**DBP7 (ATP-dependent RNA helicase DBP7), Saccharomyces cerevisiae [P36120]**

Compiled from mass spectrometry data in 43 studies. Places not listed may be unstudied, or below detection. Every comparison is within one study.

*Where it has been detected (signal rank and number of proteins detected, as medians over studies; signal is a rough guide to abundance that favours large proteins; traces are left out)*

• cultured cells [#1700 of 3700 (37 studies, middle half 1400 to 2000)]

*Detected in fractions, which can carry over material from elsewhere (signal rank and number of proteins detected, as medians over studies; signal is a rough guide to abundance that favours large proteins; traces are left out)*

• cultured cells, chromatin [#390 of 4300 (2 studies, 390 to 400)]
• cultured cells, nucleus [#540 of 3400 (2 studies, 500 to 580)]
• cultured cells, crude membranes [#690 of 3500 (1 study)]
• cultured cells, 78,000 g pellet [#660 of 2800 (1 study)]
• cultured cells, carbonate-washed membranes [#710 of 2900 (1 study)]
• cultured cells, 24,000 g pellet [#910 of 3400 (1 study)]

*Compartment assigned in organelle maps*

• nucleus [yeast cells]

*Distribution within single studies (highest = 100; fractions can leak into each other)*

• fractions of cultured cells: ER membranes, Rtn1 immunoisolation 100, crude membranes 94, carbonate-washed membranes 93, whole 51
• fractions of cultured cells: 78,000 g pellet 100, 24,000 g pellet 78, 12,000 g pellet 63, 6,000 g pellet 58, down to cytosol 26

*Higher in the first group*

• 30 min recovery vs YPE growth, wild type, in Saccharomyces cerevisiae cells: 1.8× (n=3)
• 2 h recovery vs YPE growth, wild type, in Saccharomyces cerevisiae cells: 2.4× (n=3)

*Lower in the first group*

• tunicamycin (4 h) vs untreated, in wild-type Saccharomyces cerevisiae cells grown in SCD medium: 2.2× (n=4)
• tunicamycin (4 h) vs untreated, in rpn4 deletion cells, in wild-type Saccharomyces cerevisiae cells grown in SCD medium: 1.9× (n=4)
• 46 °C for 30 min vs 25 °C, in soluble fraction of Saccharomyces cerevisiae cultures: quantified only in 25 °C (n=3)
• 2 ug/ml tunicamycin (3 h) vs untreated, in whole-cell homogenate of Saccharomyces cerevisiae (strain SSY122) cells grown in SCD medium: 1.6× (n=3)
• ethanol vs glucose as carbon source, wild type, in Saccharomyces cerevisiae cells: 1.7× (n=4)

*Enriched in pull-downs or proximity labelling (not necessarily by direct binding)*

• eGFP-Atg8 pull-down (Ede1 AIM mutant) vs untagged control, in anti-GFP pull-downs from rapamycin-treated Saccharomyces cerevisiae cells: 2.5× (n=4)

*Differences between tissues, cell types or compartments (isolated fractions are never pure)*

• pellet vs supernatant fraction, unstressed, in high-speed sedimentation fractions of cross-linked lysate of Saccharomyces cerevisiae cells expressing Myc-tagged Tpk3: 2.7× higher (n=3)

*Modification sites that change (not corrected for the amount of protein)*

• S79 phosphorylation (P36120): nitrogen starvation vs exponential growth, wild type, in Saccharomyces cerevisiae wild-type cells grown in synthetic dextrose complete medium: 2.3× lower (n=6)